Acylcarnitines in the liver of wild-type mice refed after a 24-hour fast

Livers were taken from adult male wild-type mice on a mixed genetic background that had been fasted for 24 hours and then allowed to eat again for 12 to 14 hours. Acylcarnitines are fatty acids and other acyl groups linked to carnitine. They carry long-chain fatty acids into mitochondria for oxidation and buffer the acyl-CoA pool. The study asked whether coenzyme A breakdown by the peroxisomal enzyme NUDT7 shapes this pool, and these animals are the wild-type reference.

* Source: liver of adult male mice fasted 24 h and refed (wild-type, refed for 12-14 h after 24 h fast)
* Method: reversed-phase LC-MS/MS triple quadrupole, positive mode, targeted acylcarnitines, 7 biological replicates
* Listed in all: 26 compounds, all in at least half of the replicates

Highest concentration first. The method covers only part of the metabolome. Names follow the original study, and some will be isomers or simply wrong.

* Carnitine
* CAR 2:0
* CAR 3:0
* CAR 5:0
* CAR 4:0
* CAR 16:0
* CAR 18:1
* CAR 16:0;OH
* CAR 18:2
* CAR 18:2;OH
* CAR 20:4
* CAR 16:1
* CAR 14:0
* CAR 14:0;OH
* CAR 5:0-DC
* CAR 12:0;OH
* CAR 14:1
* CAR 10:0
* CAR 18:3
* CAR 8:0
* CAR 12:0
* CAR 10:1
* CAR 14:2
* CAR 12:1
* CAR 8:1
* CAR 20:2